Catechol O-methyltransferase domain-containing protein 1 (COMTD1) in Homo sapiens [Q86VU5]

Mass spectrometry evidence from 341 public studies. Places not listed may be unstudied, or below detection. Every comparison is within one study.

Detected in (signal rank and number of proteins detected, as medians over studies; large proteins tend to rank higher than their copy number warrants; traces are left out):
- jejunal enterocytes  rank 270 of 6200 (1 study)
- jejunal mucosa  rank 370 of 6400 (1 study)
- NCI-H660 cells  rank 620 of 9500 (1 study)
- exocrine pancreas  rank 550 of 5800 (2 studies, 380 to 720)
- jejunal enteroids  rank 880 of 6700 (1 study)
- KM12 cells  rank 1100 of 6700 (1 study)
- right ventricle myocardium  rank 750 of 2600 (1 study)
- H460 cells  rank 1300 of 6500 (1 study)
- pancreatic islets  rank 1300 of 5800 (2 studies, 720 to 1800)
- interventricular septum  rank 1200 of 5400 (1 study)
- PEO1 cells  rank 1500 of 6300 (1 study)
- bile duct  rank 1300 of 4600 (1 study)
- MM.1S cells  rank 1400 of 5400 (7 studies, 1000 to 4400)
- liver spheroids  rank 1200 of 3700 (2 studies, 1000 to 1300)
- LNCaP cells  rank 1600 of 6300 (4 studies, 980 to 1800)
- skin organoid epidermis  rank 1700 of 7100 (1 study)
- myocardium  rank 1600 of 6000 (1 study)
- heart left ventricle  rank 1600 of 5500 (3 studies, 740 to 2100)
- left ventricle myocardium  rank 1200 of 2700 (1 study)
- cardiac organoids  rank 1700 of 5200 (2 studies, 950 to 2400)
- MFM223 and MDA-MB-231 cells  rank 2000 of 6900 (1 study)
- left ventricle  rank 1700 of 5000 (5 studies, 1500 to 2300)
- rectal cancer  rank 1500 of 4000 (1 study)
- iPSC-derived cardiomyocytes  rank 2000 of 6500 (3 studies, 1600 to 4300)
- primary hepatocytes  rank 1800 of 5400 (2 studies)
- KMS-34 cells  rank 1700 of 4700 (1 study)
- hepatocyte spheroids  rank 1400 of 3200 (3 studies, 1100 to 2200)
- NUGC-4 cells  rank 1200 of 2300 (1 study)
- OV231 cells  rank 2200 of 7200 (1 study)
- kidney cortex  rank 1800 of 4600 (2 studies, 1700 to 1900)
- prostate tumor orthograft (Homo sapiens with Mus musculus)  rank 1400 of 3000 (1 study)
- pancreas  rank 1800 of 4400 (4 studies, 1400 to 2200)
- SK-BR-3 cells  rank 1800 of 4400 (2 studies, 1200 to 2400)
- right atrium  rank 2000 of 5200 (2 studies, 1800 to 2200)
- skeletal muscle  rank 1800 of 4200 (5 studies, 1200 to 3000)
- LS174T cells  rank 2200 of 6000 (1 study)
- PC-3 cells  rank 2400 of 7500 (5 studies, 2200 to 4600)
- KM12L4a cells  rank 2100 of 5600 (1 study)
- right atrial appendage  rank 1800 of 3900 (1 study)
- ovarian tumor  rank 2700 of 8900 (1 study)
- esophagus  rank 2200 of 5900 (2 studies, 1900 to 2500)
- prostate cancer organoids  rank 2500 of 7100 (1 study)
- melanoma  rank 2500 of 7300 (1 study)
- intestinal epithelial cell monolayers  rank 2200 of 5500 (1 study)
- CD4+ T cells  rank 2700 of 7700 (2 studies, 1100 to 4200)
- HepaRG cells  rank 1500 of 2400 (1 study)
- NCI-H929 cells  rank 2800 of 8500 (1 study)
- intestinal organoid monolayers (Homo sapiens with microbial community)  rank 2400 of 6300 (1 study)
- hepatocytes  rank 1900 of 3800 (6 studies, 1400 to 2400)
- left atrium  rank 2200 of 5300 (1 study)
- AMO-1 cells  rank 2300 of 5300 (1 study)
- bone marrow plasma cells  rank 2200 of 4900 (2 studies, 820 to 3600)
- colorectal adenoma  rank 2500 of 6300 (2 studies, 2400 to 2700)
- heart  rank 2100 of 4300 (2 studies)
- cardiac microtissues  rank 1700 of 2800 (1 study)
- soleus muscle  rank 2000 of 3600 (1 study)
- KM12C cells  rank 2700 of 6800 (1 study)
- OPM-2 cells  rank 3000 of 8100 (1 study)
- LS1034 cells  rank 3000 of 7900 (1 study)
- liver  rank 2400 of 4900 (13 studies, middle half 2000 to 2700)
- OVCAR-3 cells  rank 3300 of 8700 (2 studies, 1000 to 5500)
- skin  rank 2600 of 5400 (1 study)
- low-grade serous ovarian cancer cells  rank 2100 of 3400 (1 study)
- NCI-H292 cells  rank 2700 of 6000 (1 study)
- DLD-1 cells  rank 3200 of 7800 (4 studies, 2300 to 5600)
- T47D cells  rank 2700 of 5600 (3 studies, 1500 to 3200)
- keratinocytes  rank 2300 of 3800 (1 study)
- RC-K8 cells  rank 3200 of 7800 (1 study)
- colorectal tumor  rank 3300 of 8000 (2 studies, 3100 to 3500)
- RPMI-8226 cells  rank 2900 of 6200 (2 studies, 2700 to 3200)
- temporal cortex  rank 2400 of 4300 (1 study)
- enteroids  rank 3000 of 6300 (1 study)
- CA1 region of hippocampus  rank 2700 of 5300 (1 study)
- liver metastasis  rank 3200 of 7000 (1 study)
- MCF-7 cells  rank 3300 of 7800 (5 studies, 2400 to 4100)
- colon goblet cells  rank 3100 of 6800 (1 study)
- blood platelets  rank 2500 of 4100 (1 study)
- kidney tubulointerstitium  rank 3200 of 6800 (1 study)
- KM12SM cells  rank 3200 of 6700 (1 study)
- HEK293T cells  rank 3400 of 7300 (6 studies, 2200 to 5100)
- adrenal gland  rank 3300 of 6900 (2 studies, 3200 to 3400)
- iPSC-derived neurons  rank 3400 of 7600 (2 studies, 3000 to 3900)
- skin tumor  rank 3200 of 6500 (1 study)
- parietal cortex  rank 2400 of 3700 (1 study)
- SW1463 cells  rank 3700 of 8600 (1 study)
- colon mucosa  rank 2600 of 4100 (2 studies, 2300 to 2900)
- lung adenocarcinoma cells  rank 3400 of 7100 (2 studies, 3000 to 3900)
- A431 cells  rank 3600 of 7900 (3 studies, 2800 to 5500)
- VL-17A cells  rank 3200 of 6100 (1 study)
- exocrine pancreas parenchyma  rank 3200 of 5900 (1 study)
- A549 cells (Homo sapiens with Human adenovirus C serotype 5)  rank 3100 of 5600 (1 study)
- breast tumor  rank 2700 of 4100 (1 study)
- JeKo-1 cells  rank 3100 of 5500 (1 study)
- kidney tubules  rank 3000 of 5000 (1 study)
- hippocampus  rank 3100 of 5300 (1 study)
- SK-N-BE(2)-C cells  rank 2900 of 4700 (1 study)
- brain  rank 3100 of 5500 (2 studies, 3000 to 3300)
- H441 cells  rank 3700 of 7600 (1 study)
- OV81.2 cells  rank 3600 of 7200 (1 study)
- QBI-293 cells  rank 3600 of 7000 (1 study)
- organotypic epidermis  rank 3500 of 6700 (1 study)
- patient-derived tumoroids  rank 3500 of 6600 (1 study)
- substantia nigra  rank 3100 of 5200 (1 study)
- OE33 cells  rank 3200 of 5500 (1 study)
- VCaP cells  rank 3500 of 6300 (2 studies, 3000 to 4000)
- induced hepatocytes  rank 3400 of 5900 (1 study)
- DU145 cells  rank 3500 of 6200 (2 studies, 2600 to 4400)
- A549 cells  rank 4000 of 7800 (8 studies, middle half 3700 to 5500)
- K562 cells  rank 3800 of 7100 (9 studies, middle half 3600 to 4500)
- N/TERT-1 keratinocytes  rank 3700 of 6900 (1 study)
- A549 cells (Homo sapiens with Influenza A virus)  rank 4200 of 8600 (1 study)
- HepG2 cells  rank 4000 of 7800 (11 studies, middle half 3000 to 4600)
- Capan-2 cells  rank 3200 of 4900 (1 study)
- TT cells  rank 4100 of 8100 (1 study)
- transplanted colon organoids  rank 3100 of 4700 (1 study)
- lung  rank 4200 of 8300 (2 studies, 3600 to 4800)
- A549-ACE2 cells (Homo sapiens with Severe acute respiratory syndrome-related coronavirus)  rank 3200 of 4800 (1 study)
- iPSC-derived macrophages  rank 4400 of 9100 (1 study)
- trophectoderm-like cells  rank 4300 of 8600 (1 study)
- HEK293 cells  rank 4000 of 7400 (20 studies, middle half 3500 to 4600)
- pancreatic neuroendocrine neoplasm  rank 3900 of 7000 (1 study)
- 22Rv1 cells  rank 3500 of 5600 (6 studies, 1500 to 4700)
- JJN-3 cells  rank 4400 of 8400 (1 study)
- head and neck squamous cell carcinoma tumor  rank 4500 of 9200 (1 study)
- HAP1 cells  rank 4000 of 7000 (4 studies, 1300 to 4900)
- peripheral blood mononuclear cells  rank 3900 of 6600 (1 study)
- LP-1 cells  rank 4300 of 8100 (1 study)
- U2OS cells  rank 4100 of 7100 (4 studies, 3100 to 5200)
- white matter  rank 4000 of 6900 (1 study)
- induced pluripotent stem cells  rank 4300 of 7800 (7 studies, 2800 to 6600)
- OECM-1 cells  rank 4000 of 6700 (1 study)
- proximal tubular epithelial cells  rank 3900 of 6400 (1 study)
- PSN1 cells  rank 4600 of 8900 (1 study)
- BT-474 cells  rank 4300 of 7700 (2 studies, 3400 to 5200)
- HaCaT cells (Homo sapiens with Human alphaherpesvirus 1)  rank 4000 of 6600 (1 study)
- SW1990 cells  rank 4100 of 7000 (1 study)
- MCF10A cells  rank 4200 of 7200 (3 studies, 4000 to 5000)
- Huh7 cells  rank 4200 of 7300 (4 studies, 3100 to 6000)
- glioma stem cells  rank 4200 of 7000 (1 study)
- hippocampal graft (Homo sapiens with Mus musculus)  rank 4300 of 7600 (1 study)
- SW480 cells  rank 4400 of 7900 (3 studies, 4000 to 5400)
- EBC-1 cells  rank 4200 of 7100 (1 study)
- HT-1080 cells  rank 4200 of 6900 (2 studies, 3500 to 4900)
- MDA-MB-468 cells  rank 4100 of 6700 (1 study)
- SW620 cells  rank 4200 of 6800 (3 studies, 3400 to 4600)
- thoracic aorta  rank 4200 of 6800 (1 study)
- HCT116 cells  rank 4500 of 7900 (4 studies, 3700 to 5400)
- NCI-H1568 cells  rank 4300 of 7200 (1 study)
- anterior lens capsule  rank 3800 of 5500 (1 study)
- AsPC-1 cells  rank 4200 of 6700 (1 study)
- cultured cancer cells  rank 4800 of 8300 (1 study)
- T24 cells  rank 4000 of 5700 (1 study)
- T-REx-293 cells  rank 5000 of 8900 (1 study)
- PANC-1 cells  rank 4900 of 8400 (1 study)
- Flp-In T-REx 293 cells  rank 4900 of 8300 (1 study)
- HT-29 cells  rank 5300 of 9400 (2 studies, 4900 to 5700)
- MOLM-13 cells  rank 4500 of 6600 (2 studies, 2400 to 6500)
- GSC456 glioblastoma stem cells  rank 4600 of 7000 (1 study)
- colon organoids  rank 4800 of 7500 (1 study)
- OCI-Ly1 cells  rank 4900 of 7900 (1 study)
- leukemic stem/progenitor cells  rank 4900 of 7800 (1 study)
- MDA-MB-231 cells  rank 5400 of 9300 (2 studies, 5100 to 5700)
- endothelial colony forming cells  rank 5100 of 8300 (1 study)
- BT-20 cells  rank 5100 of 8100 (1 study)
- Ramos cells  rank 4600 of 6600 (1 study)
- MCF7 and T47D cells  rank 4900 of 7400 (1 study)
- breast  rank 4900 of 7300 (1 study)
- prostate cancer cells  rank 5600 of 9600 (1 study)
- HMy2.C1R cells  rank 5100 of 7700 (1 study)
- SU.86.86 cells  rank 5100 of 7900 (1 study)
- valve interstitial cells  rank 5000 of 7600 (1 study)
- cultured breast cell line  rank 4900 of 6900 (1 study)
- prefrontal cortex  rank 5400 of 8500 (1 study)
- KYSE-270 cells  rank 5300 of 8300 (1 study)
- mobilized peripheral blood CD34+ cells  rank 5400 of 8300 (1 study)
- HaCaT cells  rank 5300 of 8100 (2 studies, 4200 to 6500)
- MIA PaCa-2 cells  rank 5600 of 8600 (1 study)
- HMC3 cells  rank 5600 of 8200 (1 study)
- HEK293 Flp-In cells  rank 5700 of 8400 (1 study)
- aortic endothelial cells  rank 5700 of 8600 (1 study)
- NCI-H2030 cells  rank 5500 of 7900 (1 study)
- liver endothelial cells  rank 5800 of 8400 (1 study)
- blood outgrowth endothelial cells  rank 5800 of 8300 (1 study)
- cardiac endothelial cells  rank 5900 of 8400 (1 study)
- kidney endothelial cells  rank 5900 of 8500 (1 study)
- embryoid bodies  rank 6400 of 9500 (1 study)
- LS180 cells  rank 6900 of 11000 (1 study)

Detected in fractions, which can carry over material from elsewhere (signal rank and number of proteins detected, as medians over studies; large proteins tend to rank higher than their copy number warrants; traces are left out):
- K562 cells, mitochondria  rank 460 of 3100 (1 study)
- HCT116 cells, mitochondria  rank 470 of 2700 (1 study)
- SK-BR-3 cells, membranes  rank 520 of 2500 (1 study)
- HEK293 cells, mitochondria  rank 900 of 6900 (3 studies, 810 to 990)
- Caco-2 cells, membranes  rank 620 of 2600 (1 study)
- HAP1 cells, mitochondria  rank 680 of 2700 (1 study)
- HEK293T cells, mitochondria  rank 730 of 2700 (1 study)

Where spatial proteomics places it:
- mitochondrion (UniProt gives membrane)  NCI-H1568 cells, NCI-H1975 cells, NCI-H2009 cells, NCI-H727 cells, Flp-In 293 cells, U2OS cells, HEK293 cells, iNeurons, A549 cells
- mitochondrial membrane (UniProt gives membrane)  HCC827 cells, MCF7 cells, NCI-H322 cells, U251 cells

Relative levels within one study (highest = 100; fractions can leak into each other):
- biliary tract cancer cell lines 100, prostate cancer cell lines 77, upper aerodigestive tract cancer cell lines 56, ovary cancer cell lines 53, down to bone cancer cell lines 18
- SK-BR-3 cells 100, HCC70 cells 44, LCC2 cells 42, BT-549 cells 38, down to HCC1569 cells 32
- T47D cells 100, HCC1419 cells 50, MCF7 cells 44, BT-20 cells 43, down to SUM149PT cells 34
- HCC2157 cells 100, SUM185PE cells 62, MDA-MB-453 cells 53, HCC1599 cells 40, down to BT-549 cells 20
- hepatocytes 100, Kupffer cells 16, hepatic stellate cells 3, liver sinusoidal endothelial cells 1
- TALL-104 cells 100, COG-LL-356h cells 93, MHH-CALL-2 cells 93, MOLT-17 cells 84, down to RPMI-8402 cells 24
- TT cells 100, SU.86.86 cells 46, KYSE-270 cells 45, COR-L24 cells 32
- SK-BR-3 cells membranes 100, Caco-2 cells membranes 85, PNT2 cells membranes 12
- HuH-1 cells 100, HuH-6 cells 94, HepG2 cells 90, HLF cells 54, down to SNU-387 cells 8
- K562 cells 100, A431 cells 44, NCI-H2030 cells 41, MCF7 cells 39, down to LPS141 cells 7
- HuH-1 cells 100, Huh-6 cells 94, HepG2 cells 90, HLF cells 53, down to SNU-387 cells 8
- fractions of MDA-MB-231 cells: blebbisomes 100, motile vesicles 88, large extracellular vesicles 30, small extracellular vesicles 2

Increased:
- surgically resected breast tissue from patients with triple-negative breast cancer | triple-negative breast tumor vs matched adjacent non-tumor tissue | 2× (n=9)
- adipocytes differentiated in culture from stromal vascular fraction cells of human subcutaneous adipose tissue | rosiglitazone vs solvent control | 7.1× (n=7)
- human GSC456 glioblastoma stem cells | YRDC knockdown vs control knockdown, both in high threonine medium | 1.4× (n=4)
- human HEK293T cells | DMAC1 knockout vs wild type | 1.7× (n=3)
- human HEK293T cells | ATP5PD knockout vs wild type | 1.7× (n=3)
- differentiated human HepaRG hepatocyte-like cells | middle-dose deoxynivalenol vs DMSO vehicle | 1.5× (n=4)
- 3D spheroids of primary human hepatocytes | serum-free substitute vs fetal bovine serum at seeding, 1 week culture | 1.6× (n=4)
- human HL-60 acute myeloid leukemia cells | venetoclax-azacitidine resistant subline vs parental | 2.4× (n=4)
- human HMC3 microglial cells | Torin2 (24 h) vs DMSO | 1.7× (n=3)
- proliferative early-passage human IMR90 lung fibroblasts | Inflachromene (5 days) vs untreated | quantified only in Inflachromene (n=3)
- human IMR90 lung fibroblasts | replicative senescence vs proliferative cells | 22× (n=4)
- human induced pluripotent stem cells 201B7 vs human dermal fibroblasts HDF1388 in culture | iPSC 201B7 vs parental dermal fibroblasts | quantified only in iPSC (n=3)
- human iPSC-derived cardiomyocytes | day 60 vs day 5 of maturation, wild type | 4.3× (n=3)
- human iPSC-derived cardiomyocytes | day 60 vs day 5 of maturation, cTnC D65A mutant | 7.3× (n=3)
- human induced pluripotent stem cells differentiated into keratinocytes in culture | day 17 of differentiation vs day 0 | 1.8× (n=5)
- human KOLF2.1J iPSCs differentiated into neurons in culture | day 14 of neuronal differentiation vs undifferentiated iPSCs | 1.8× (n=5)
- human KOLF2.1J iPSCs differentiated into neurons in culture | day 21 of neuronal differentiation vs undifferentiated iPSCs | 4.6× (n=5)
- human KOLF2.1J iPSCs differentiated into neurons in culture | day 28 of neuronal differentiation vs undifferentiated iPSCs | 6.9× (n=5)
- human Ff-I01 iPSCs differentiated into hepatocyte-like cells in 2D culture | day 9 of differentiation vs day 0 iPSCs | 1.9× (n=3)
- human Ff-I01 iPSCs differentiated into hepatocyte-like cells in 2D culture | day 11 of differentiation vs day 0 iPSCs | 2.8× (n=3)
- human Ff-I01 iPSCs differentiated into hepatocyte-like cells in 2D culture | day 13 of differentiation vs day 0 iPSCs | 3.2× (n=3)
- human Ff-I01 iPSCs differentiated into hepatocyte-like cells in 2D culture | day 17 of differentiation vs day 0 iPSCs | 6.3× (n=2)
- human Ff-I01 iPSCs differentiated into hepatocyte-like cells in 2D culture | day 21 of differentiation vs day 0 iPSCs | 7.8× (n=3)
- human LNCaP cells | compound T (48 h) vs DMSO | 1.7× (n=3)
- human MCF7 breast cancer cells | STARD7 shRNA knockdown vs control shRNA | 1.8× (n=3)
- human MDA-MB-231 triple-negative breast cancer cells | radioresistant vs parental (radiosensitive) | 3.1× (n=3)
- human MOLM-14 acute myeloid leukemia cells | crenolanib plus HPI-1 combination vs DMSO control | 1.6× (n=3)
- human NCI-H510 small cell lung cancer cells with doxycycline-inducible ONECUT2 | ONECUT2 induction with doxycycline vs uninduced | 3.6× (n=4)
- human PaTu-8988T pancreatic cancer cells | 5 uM brequinar (24 h) vs DMSO | 1.4× (n=3)
- human PC3 cells | compound T (48 h) vs DMSO | 1.8× (n=3)
- human PC-3 prostate cancer cells | β-boswellic acid (50 µM, 48 h) vs untreated | 1.6× (n=3)
- vastus lateralis skeletal muscle of adult men | long-term endurance training vs untrained, in men | 1.9× (n=9)
- vastus lateralis skeletal muscle of adult women | long-term endurance training vs untrained, in women | 1.6× (n=8)
- vastus lateralis muscle biopsies of sedentary adults with overweight or obesity | 8 weeks of endurance training (resting biopsy) vs baseline resting | 1.8× (n=25)
- human SW620 colorectal adenocarcinoma cells vs human SW480 colorectal adenocarcinoma cells | SW620 vs SW480 cells | 1.4× (n=3)
- human WERI-RB1 retinoblastoma cells | etoposide-resistant WERI-ETOR vs parental WERI-RB1 | 1.5× (n=5)

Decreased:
- migrasomes purified from human 786-O renal carcinoma cells | ITM2B knockdown vs control | 3.1× (n=3)
- human cerebral organoids derived from stem cells | day 25 vs day 0 of differentiation | 2.3× (n=4)
- human cerebral organoids derived from stem cells | day 70 vs day 0 of differentiation | 1.8× (n=4)
- embryoid bodies differentiated from human hi12 iPSCs vs human hi12 induced pluripotent stem cells | embryoid bodies vs iPSCs | 1.6× (n=3)
- microdissected parenchymal regions of pancreas from pancreatic ductal adenocarcinoma patients | neoplastic parenchyma vs histologically healthy acinar parenchyma | 4.1× (n=9)
- human HAP1 cells | NAA30 knockout vs wild type | 4.5× (n=4)
- human HAP1 cells | NAA35 knockout vs wild type | quantified only in wild type (n=4)
- human HCT-116 colon cancer cells | CB093 (24 h) vs DMSO | 1.8× (n=4)
- mitochondria isolated from human HEK293 cells | YME1L siRNA vs control siRNA, in Tim8b knockout | 1.8× (n=3)
- human HEK293 cells grown on galactose medium | HA-tagged Orf9b expression vs mock, in wild-type cells | quantified only in WT mock (n=4)
- human HEK293 cells | MFN2 knockout vs wild type | 1.6× (n=5)
- human HEK293T cells | chronic heat stress 39 °C for 1 day vs 37 °C, wild type | 1.5× (n=3)
- proliferative early-passage human IMR90 lung fibroblasts | hydrogen peroxide (2 h, lysed 24 h later) vs untreated | 2.4× (n=3)
- human iPSC-derived cells carrying doxycycline-inducible NGN2, cultured feeder-free | day 7 of neuronal induction vs undifferentiated iPSCs | 1.5× (n=3)
- human K562 leukemia cells | CDS2 knockout vs control sgRNA | 1.6× (n=4)
- lysosomes isolated by Lyso-IP from human K562 CRISPRi cells (total lysosomal extract) | MYLIP knockdown vs non-targeting control | 2.2× (n=3)
- lysosomes isolated by Lyso-IP from human K562 CRISPRi cells (total lysosomal extract) | ATP6V1E1 knockdown vs non-targeting control | 1.3× (n=3)
- liver tissue from patients with hepatocellular carcinoma | hepatocellular carcinoma tumor vs adjacent non-tumor tissue | 2× (n=124)
- formalin-fixed paraffin-embedded liver tissue from patients with hepatocellular carcinoma | lymphocyte-rich hepatocellular carcinoma vs adjacent normal tissue | 1.8× (n=13)
- early-stage non-small cell lung cancer tumours | large cell neuroendocrine carcinoma vs adenocarcinoma | 1.4× (n=10)
- human MCF7 breast cancer cells | long-term estrogen-deprived (LTED) cells in their own estrogen-free medium vs parental cells in normal medium | 1.6× (n=3)
- human MCF7 breast cancer cells | long-term estrogen deprivation vs parental regular medium | 1.8× (n=3)
- formalin-fixed paraffin-embedded pancreas tissue from people | acinar cell carcinoma vs normal | 2.5× (n=9)
- formalin-fixed paraffin-embedded pancreas tissue from people | pancreatoblastoma vs normal | 3.7× (n=9)
- formalin-fixed paraffin-embedded pancreas tissue from people | pancreatic ductal adenocarcinoma vs normal | 5.6× (n=9)
- human PC3 prostate cancer cells vs human RWPE-1 benign prostate epithelial cells | PC3 prostate cancer cells vs benign RWPE-1 cells, both in MEM | 2.2× (n=3)
- laser-microdissected cells from formalin-fixed prostate tissue of a patient with signet ring cell carcinoma | signet ring carcinoma cells vs non-cancerous epithelial cells | 2.3× (n=3)
- human PSN1 pancreatic cancer cells | JNJ-64619178 plus indisulam (96 h) vs DMSO | 2.1× (n=8)
- human induced pluripotent stem cell-derived retinal pigment epithelium monolayers | 48 h after enzymatic dissociation vs undissociated monolayer | 1.6× (n=3)
- human RPE1 cells arrested in G1 with palbociclib | palbociclib 6 days vs 2 days | 1.7× (n=3)
- human RPE1 cells arrested in G1 with palbociclib | palbociclib alone (enlarged) vs palbociclib plus Torin1 for 6 days | 2.2× (n=3)
- human SK-MEL-2 melanoma cells | CDS2 knockout vs control sgRNA | 2.2× (n=4)
- human U251 glioblastoma cells under continuous temozolomide treatment | temozolomide for 6 days vs untreated | quantified only in Day 0 (n=5)
- human U-2 OS osteosarcoma cells | CPSF6 knockdown vs non-silencing control, both at 37 °C | 1.9× (n=4)

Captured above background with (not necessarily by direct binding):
- streptavidin pull-downs of BioID-labelled proteins from human Flp-In T-REx 293 cells | RPAP3 BioID vs EGFP BioID, with FBS | quantified only in RPAP3 FBS (n=3)
- Strep-Tactin pull-downs from human HEK293 Jump-In cells expressing Strep-HA tagged bait | SLC6A8 wild-type pull-down vs GFP alone | quantified only in SLC6A8 WT (n=2)
- anti-FLAG pull-downs of mitochondria from human HEK293 Flp-In T-REx cells | FLAG-TOM20 pull-down vs control pull-down | 2.5× (n=4)
- NeutrAvidin pull-downs of biotinylated proteins from human HEK293T cells expressing mitochondria-targeted BioID2 fusions | active ARL5A (Q70L) bait vs BioID2 alone | 5.2× (n=3)
- NeutrAvidin pull-downs of biotinylated proteins from human HEK293T cells expressing mitochondria-targeted BioID2 fusions | inactive ARL5A (T30N) bait vs BioID2 alone | 5.5× (n=3)
- NeutrAvidin pull-downs of biotinylated proteins from human HEK293T cells expressing mitochondria-targeted BioID2 fusions | active ARL5B (Q70L) bait vs BioID2 alone | 5.4× (n=3)
- acyl-biotin exchange pull-downs from human HEK293T cells | with hydroxylamine vs without hydroxylamine | quantified only in with hydroxylamine (n=2)
- anti-FLAG pull-downs from human HEK293T cells | FLAG-USP19 pull-down vs FLAG-MXRA8 pull-down | 2.4× (n=4)
- anti-FLAG pull-downs from mitochondria of human HEK293T cells | TOMM22-FLAG pull-down vs empty vector pull-down | 8.2× (n=4)
- anti-FLAG pull-downs from mitochondria of human HEK293T cells | TOMM22-FLAG pull-down vs empty vector pull-down, both after tBu-PhoX crosslinking | 29× (n=5)
- GFP-Trap pull-downs from lentivirally transduced human HUVECs | mEGFP-SEC22B pull-down vs mEGFP alone pull-down | quantified only in SEC22B-GFP (n=3)
- anti-MFN2 immunoprecipitations from human MShef11 embryonic stem cells vs anti-IgG control immunoprecipitations from human MShef11 embryonic stem cells | MFN2 pull-down vs IgG control pull-down, in wild-type cells | quantified only in WT MFN2 IP (n=3)
- anti-Cav-1 pull-downs from human XG-21 myeloma cells vs anti-IgG isotype control pull-downs from human XG-21 myeloma cells | Cav-1 pull-down vs IgG isotype control pull-down | 2.3× (n=5)

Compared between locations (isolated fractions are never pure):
- Homo sapiens CD4+ T cells | membrane/organelle fraction vs cytosol, resting cells | 4.2× higher (n=3)
- cortical brain tissue of healthy adult humans | isolated cerebral vessels vs bulk cortical tissue | 3.5× higher (n=4)
- Homo sapiens | hepatic stellate cells vs hepatocytes | 36× lower (n=3)
- Homo sapiens | HepG2 cells vs PH5CH hepatocytes | 5.1× higher (n=3)
- Homo sapiens | liver sinusoidal endothelial cells vs hepatocytes | 110× lower (n=3)
- extracellular vesicles from human MDA-MB-231 breast cancer cells | MoVes vs small EVs | 51× higher (n=3)